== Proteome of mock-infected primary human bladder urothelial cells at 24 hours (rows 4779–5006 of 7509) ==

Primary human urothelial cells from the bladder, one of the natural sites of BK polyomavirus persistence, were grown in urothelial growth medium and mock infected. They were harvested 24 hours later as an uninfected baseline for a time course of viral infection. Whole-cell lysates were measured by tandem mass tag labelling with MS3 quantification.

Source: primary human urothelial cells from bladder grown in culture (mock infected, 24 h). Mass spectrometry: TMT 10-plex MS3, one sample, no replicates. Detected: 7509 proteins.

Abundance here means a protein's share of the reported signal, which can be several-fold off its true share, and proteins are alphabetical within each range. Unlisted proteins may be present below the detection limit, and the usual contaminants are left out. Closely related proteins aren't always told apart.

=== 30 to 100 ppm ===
Gene	Protein name
ABCB8	Mitochondrial potassium channel ATP-binding subunit
ACADSB	Short/branched chain specific acyl-CoA dehydrogenase, mitochondrial
ACSF3	Malonate--CoA ligase ACSF3, mitochondrial
ACYP1	Acylphosphatase-1
ADCY6	Adenylate cyclase type 6
ADGRA3	Adhesion G protein-coupled receptor A3
AFG1L	AFG1-like ATPase
AGO3	Protein argonaute-3
AGTPBP1	Cytosolic carboxypeptidase 1
ALKBH8	tRNA (carboxymethyluridine(34)-5-O)-methyltransferase ALKBH8
APTX	Aprataxin
ARFGEF3	Brefeldin A-inhibited guanine nucleotide-exchange protein 3
ARHGAP26	Rho GTPase-activating protein 26
ARHGEF17	Rho guanine nucleotide exchange factor 17
ARL14EP	ARL14 effector protein
ARRB2	Beta-arrestin-2
ARRDC1	Arrestin domain-containing protein 1
AS3MT	Arsenite methyltransferase
ATN1	Atrophin-1
AXIN1	Axin-1
BAD	Bcl2-associated agonist of cell death
BAG6	Large proline-rich protein BAG6
BCAR3	Breast cancer anti-estrogen resistance protein 3
BCAS1	Breast carcinoma-amplified sequence 1
C1orf198	Uncharacterized protein C1orf198
CARD10	Caspase recruitment domain-containing protein 10
CASKIN2	Caskin-2
CBR4	3-oxoacyl-[acyl-carrier-protein] reductase
CCDC134	Coiled-coil domain-containing protein 134
CCDC90B	Coiled-coil domain-containing protein 90B, mitochondrial
CCN2	CCN family member 2
CCPG1	Cell cycle progression protein 1
CD59	CD59 glycoprotein
CDC42EP1	Cdc42 effector protein 1
CDK19	Cyclin-dependent kinase 19
CDR2L	Cerebellar degeneration-related protein 2-like
CELF2	CUGBP Elav-like family member 2
CHD9	Chromodomain-helicase-DNA-binding protein 9
CHEK2	Serine/threonine-protein kinase Chk2
CKAP2L	Cytoskeleton-associated protein 2-like
CLCN7	H(+)/Cl(-) exchange transporter 7
CLGN	Calmegin
CLN5	Bis(monoacylglycero)phosphate synthase CLN5
CLSPN	Claspin
CNKSR1	Connector enhancer of kinase suppressor of ras 1
CNPY4	Protein canopy homolog 4
COG8	Conserved oligomeric Golgi complex subunit 8
COMMD4	COMM domain-containing protein 4
COPS9	COP9 signalosome complex subunit 9
CPNE8	Copine-8
CSTF2	Cleavage stimulation factor subunit 2
CTSA	Lysosomal protective protein
DCUN1D5	DCN1-like protein 5
DHCR24	Delta(24)-sterol reductase
DNM1	Dynamin-1
DOCK4	Dedicator of cytokinesis protein 4
DOHH	Deoxyhypusine hydroxylase
DPP8	Dipeptidyl peptidase 8
DTWD1	tRNA-uridine aminocarboxypropyltransferase 1
ELAC1	Zinc phosphodiesterase ELAC protein 1
EP300	Histone acetyltransferase p300
EZH2	Histone-lysine N-methyltransferase EZH2
FAM118B	Protein FAM118B
FAM193A	Protein FAM193A
FAM83A	Protein FAM83A
FARS2	Phenylalanine--tRNA ligase, mitochondrial
FBXL18	F-box/LRR-repeat protein 18
FBXO3	F-box only protein 3
FGGY	FGGY carbohydrate kinase domain-containing protein
FHOD3	FH1/FH2 domain-containing protein 3
FRMD4B	FERM domain-containing protein 4B
FRMD6	FERM domain-containing protein 6
FYTTD1	UAP56-interacting factor
GAA	Lysosomal alpha-glucosidase
GATA3	Trans-acting T-cell-specific transcription factor GATA-3
GHDC	GH3 domain-containing protein
GLRX5	Glutaredoxin-related protein 5, mitochondrial
GNPTAB	N-acetylglucosamine-1-phosphotransferase subunits alpha/beta
GORAB	RAB6-interacting golgin
GPAT3	Glycerol-3-phosphate acyltransferase 3
GTDC1	tRNA-queuosine alpha-mannosyltransferase
GTPBP2	GTP-binding protein 2
GTPBP6	Putative GTP-binding protein 6
HLA-C	HLA class I histocompatibility antigen, C alpha chain
HMGA2	High mobility group protein HMGI-C
HSD17B11	Estradiol 17-beta-dehydrogenase 11
HSPA13	Heat shock 70 kDa protein 13
IFT27	Intraflagellar transport protein 27 homolog
IFT88	Intraflagellar transport protein 88 homolog
INTS10	Integrator complex subunit 10
K7EQZ3	Kunitz-type protease inhibitor 2
KCTD3	BTB/POZ domain-containing protein KCTD3
KIAA1143	Uncharacterized protein KIAA1143
KIF22	Kinesin-like protein KIF22
KIN	DNA/RNA-binding protein KIN17
KYAT1	Kynurenine--oxoglutarate transaminase 1
L7N2F9	V-SNARE coiled-coil homology domain-containing protein
LAMP2	Lysosome-associated membrane glycoprotein 2
LDAF1	Lipid droplet assembly factor 1
LDLRAP1	Low density lipoprotein receptor adapter protein 1
LGMN	Legumain
LHPP	Phospholysine phosphohistidine inorganic pyrophosphate phosphatase
LLPH	Protein LLP homolog
LRCH4	Leucine-rich repeat and calponin homology domain-containing protein 4
LSM2	U6 snRNA-associated Sm-like protein LSm2
LSM7	U6 snRNA-associated Sm-like protein LSm7
MAPKAPK5	MAP kinase-activated protein kinase 5
MBP	Myelin basic protein
MED29	Mediator of RNA polymerase II transcription subunit 29
MED7	Mediator of RNA polymerase II transcription subunit 7
MELK	Maternal embryonic leucine zipper kinase
MGAT2	Alpha-1,6-mannosyl-glycoprotein 2-beta-N-acetylglucosaminyltransferase
MLF2	Myeloid leukemia factor 2
MMGT1	ER membrane protein complex subunit 5
MNAT1	CDK-activating kinase assembly factor MAT1
MORF4L1	Mortality factor 4-like protein 1
MPG	DNA-3-methyladenine glycosylase
MPST	3-mercaptopyruvate sulfurtransferase
MRC2	C-type mannose receptor 2
MRPL12	Large ribosomal subunit protein bL12m
MRPL35	Large ribosomal subunit protein bL35m
MRPL4	Large ribosomal subunit protein uL4m
MRPL52	Large ribosomal subunit protein mL52
MRPL55	Large ribosomal subunit protein mL55
MRPS24	Small ribosomal subunit protein uS3m
MRTFA	Myocardin-related transcription factor A
MT-CO2	Cytochrome c oxidase subunit 2
MTFMT	Methionyl-tRNA formyltransferase, mitochondrial
MTHFR	Methylenetetrahydrofolate reductase (NADPH)
NABP2	SOSS complex subunit B1
NCOA5	Nuclear receptor coactivator 5
NDUFS6	NADH dehydrogenase [ubiquinone] iron-sulfur protein 6, mitochondrial
NME7	Nucleoside diphosphate kinase homolog 7
NRDE2	Nuclear exosome regulator NRDE2
NSMCE4A	Non-structural maintenance of chromosomes element 4 homolog A
NSUN4	5-cytosine rRNA methyltransferase NSUN4
NUP43	Nucleoporin Nup43
P3H1	Prolyl 3-hydroxylase 1
PARS2	Probable proline--tRNA ligase, mitochondrial
PAXIP1	PAX-interacting protein 1
PHF21A	PHD finger protein 21A
PHF5A	PHD finger-like domain-containing protein 5A
PHLDA3	Pleckstrin homology-like domain family A member 3
PICK1	PRKCA-binding protein
PIGG	GPI ethanolamine phosphate transferase 2, catalytic subunit
PIGO	GPI ethanolamine phosphate transferase 3, catalytic subunit
PITPNC1	Cytoplasmic phosphatidylinositol transfer protein 1
PLEKHG5	Pleckstrin homology domain-containing family G member 5
PLGRKT	Plasminogen receptor (KT)
PMF1-BGLAP	HCG2044777
POLR2L	DNA-directed RNA polymerases I, II, and III subunit RPABC5
PPIP5K1	Inositol hexakisphosphate and diphosphoinositol-pentakisphosphate kinase 1
PPP1CA	Serine/threonine-protein phosphatase PP1-alpha catalytic subunit
PPP4C	Serine/threonine-protein phosphatase 4 catalytic subunit
PTCD2	Pentatricopeptide repeat-containing protein 2, mitochondrial
RAB15	Ras-related protein Rab-15
RAB23	Ras-related protein Rab-23
RAB3IP	Rab-3A-interacting protein
RAB8B	Ras-related protein Rab-8B
RAD51C	DNA repair protein RAD51 homolog 3
RAP2B	Ras-related protein Rap-2b
RDH14	Retinol dehydrogenase 14
RER1	Protein RER1
RILPL2	RILP-like protein 2
RIPK2	Receptor-interacting serine/threonine-protein kinase 2
RNF146	E3 ubiquitin-protein ligase RNF146
RNPS1	RNA-binding protein with serine-rich domain 1
RPF1	Ribosome production factor 1
RPUSD2	Pseudouridylate synthase RPUSD2
RRP8	Ribosomal RNA-processing protein 8
SCYL3	Protein-associating with the carboxyl-terminal domain of ezrin
SDK1	Protein sidekick-1
SELENOF	Selenoprotein F
SGSM3	Small G protein signaling modulator 3
SH3BP5L	SH3 domain-binding protein 5-like
SHFL	Shiftless antiviral inhibitor of ribosomal frameshifting protein
SIAE	Sialate O-acetylesterase
SIRT2	NAD-dependent protein deacetylase sirtuin-2
SLC12A7	Solute carrier family 12 member 7
SLX9	Ribosome biogenesis protein SLX9 homolog
SMG5	Nonsense-mediated mRNA decay factor SMG5
SMN1	Survival motor neuron protein
SNX17	Sorting nexin-17
SORBS2	Sorbin and SH3 domain-containing protein 2
SORT1	Sortilin
SPC24	Kinetochore protein Spc24
SPICE1	Spindle and centriole-associated protein 1
SPIRE1	Protein spire homolog 1
SRPX2	Sushi repeat-containing protein SRPX2
SRSF8	Serine/arginine-rich splicing factor 8
SS18	Protein SSXT
STK11IP	Serine/threonine-protein kinase 11-interacting protein
STX16-NPEPL1	Syntaxin-16
STXBP5	Syntaxin-binding protein 5
SUMO2	Small ubiquitin-related modifier 2
SYTL4	Synaptotagmin-like protein 4
TAF6	Transcription initiation factor TFIID subunit 6
TAMM41	Phosphatidate cytidylyltransferase, mitochondrial
TBC1D7	TBC1 domain family member 7
TCF25	Ribosome quality control complex subunit TCF25
TECPR2	Tectonin beta-propeller repeat-containing protein 2
THOC6	THO complex subunit 6
TIMP3	Metalloproteinase inhibitor 3
TLK2	Serine/threonine-protein kinase tousled-like 2
TMEM109	Voltage-gated monoatomic cation channel TMEM109
TMEM65	Transmembrane protein 65
TNIP2	TNFAIP3-interacting protein 2
TOX4	TOX high mobility group box family member 4
TP53RK	EKC/KEOPS complex subunit TP53RK
TTC21B	Tetratricopeptide repeat protein 21B
TUBGCP5	Gamma-tubulin complex component 5
UBE2D3	Ubiquitin-conjugating enzyme E2 D3
UBTD2	Ubiquitin domain-containing protein 2
UNK	RING finger protein unkempt homolog
VTI1A	Vesicle transport through interaction with t-SNAREs homolog 1A
ZC3HAV1L	Zinc finger CCCH-type antiviral protein 1-like
ZCCHC9	Zinc finger CCHC domain-containing protein 9
ZDHHC20	Palmitoyltransferase ZDHHC20
ZFAND3	AN1-type zinc finger protein 3
ZFP91	E3 ubiquitin-protein ligase ZFP91
ZFPL1	Zinc finger protein-like 1
ZMYND11	Zinc finger MYND domain-containing protein 11
ZNF395	Zinc finger protein 395
ZNF579	Zinc finger protein 579
ZNF592	Zinc finger protein 592
ZNF787	Zinc finger protein 787
ZNHIT3	Zinc finger HIT domain-containing protein 3
ZNRF2	E3 ubiquitin-protein ligase ZNRF2